Caenorhabditis elegans unc-97 LIM domain-containing protein unc-97 [P50464]

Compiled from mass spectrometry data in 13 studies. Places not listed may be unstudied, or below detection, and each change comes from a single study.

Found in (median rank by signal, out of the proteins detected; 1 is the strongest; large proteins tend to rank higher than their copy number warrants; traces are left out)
* whole animal: rank 1700 of 4700 (2 studies, 1000 to 2300)
* L4 larva: rank 2100 of 6000 (1 study)
* whole body: rank 2200 of 5200 (5 studies, 1500 to 3600)
* young adult: rank 2500 of 5200 (2 studies, 1900 to 3100)
* whole organism: rank 2500 of 4900 (3 studies, 1500 to 3300)

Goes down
* added Sip1 vs no added chaperone, in insoluble fraction of lysate from non-synchronized hsp-17 deletion Caenorhabditis elegans heated at 37 °C: 2.1x (n=4)
* day 5 vs day 1 of adulthood, wild type, in whole adult C. elegans worms: 5.5x (n=4)
* day 15 vs day 1 of adulthood, wild type, in whole adult C. elegans worms: 3.4x (n=4)